Title: CYP706A4 (Cytochrome P450, family 706, subfamily A, polypeptide 4) in Arabidopsis thaliana

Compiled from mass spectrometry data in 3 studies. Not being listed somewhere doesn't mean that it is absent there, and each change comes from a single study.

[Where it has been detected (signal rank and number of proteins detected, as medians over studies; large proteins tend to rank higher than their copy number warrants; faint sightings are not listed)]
- seed  no. 1500 of 7800 (1 study)
- whole plant  no. 6700 of 10000 (1 study)

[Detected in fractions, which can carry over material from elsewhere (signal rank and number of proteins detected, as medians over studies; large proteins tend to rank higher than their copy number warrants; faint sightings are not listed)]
- seed, polysomes  no. 710 of 5300 (1 study)
- seed, monosomes  no. 890 of 6300 (1 study)

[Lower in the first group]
- seeds of Arabidopsis thaliana accession Cvi-0 vs seeds of Arabidopsis thaliana accession Col-0 | Cvi-0 vs Col-0, imbibed seeds, monosomal fraction | 2.9-fold (n=3)
- seeds of Arabidopsis thaliana accession Cvi-0 vs seeds of Arabidopsis thaliana accession Col-0 | Cvi-0 vs Col-0, imbibed seeds, polysomal fraction | 6.9-fold (n=3)